PA2973 – Probable peptidase, Pseudomonas aeruginosa [Q9HZN1]

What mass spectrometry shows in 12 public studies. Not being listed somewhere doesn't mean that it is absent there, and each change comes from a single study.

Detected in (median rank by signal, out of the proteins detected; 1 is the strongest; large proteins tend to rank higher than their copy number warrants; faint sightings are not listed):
- cultured cells (Pseudomonas aeruginosa with Pseudomonas phage WCHPA-P1) | no. 420 of 3400 (1 study)
- cultured cells (Pseudomonas aeruginosa with Pseudomonas phage phiKZ) | no. 680 of 3000 (2 studies, 570 to 780)
- intracellular in epithelial cells (Pseudomonas aeruginosa with Homo sapiens) | no. 950 of 4200 (1 study)
- cultured cells | no. 800 of 2800 (9 studies, middle half 610 to 1400)

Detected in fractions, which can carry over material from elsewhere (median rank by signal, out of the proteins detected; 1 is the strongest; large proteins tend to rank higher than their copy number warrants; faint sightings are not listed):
- cultured cells, extracellular vesicles | no. 300 of 1200 (1 study)

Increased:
- carbenicillin (4 h) vs untreated 4 h control [Pseudomonas aeruginosa clinical isolate LESB58 grown in cation-adjusted Mueller-Hinton broth]: 2-fold (n=4)
- oxaborole-resistant mutant 5 vs wild type [Pseudomonas aeruginosa cultured in LB medium to early stationary phase]: 2-fold (n=4)
- oxaborole-resistant mutant 7 vs wild type [Pseudomonas aeruginosa cultured in LB medium to early stationary phase]: 2-fold (n=4)
- oxaborole-resistant mutant 10 vs wild type [Pseudomonas aeruginosa cultured in LB medium to early stationary phase]: 2.9-fold (n=4)
- oxaborole-resistant mutant 11 vs wild type [Pseudomonas aeruginosa cultured in LB medium to early stationary phase]: 2.7-fold (n=4)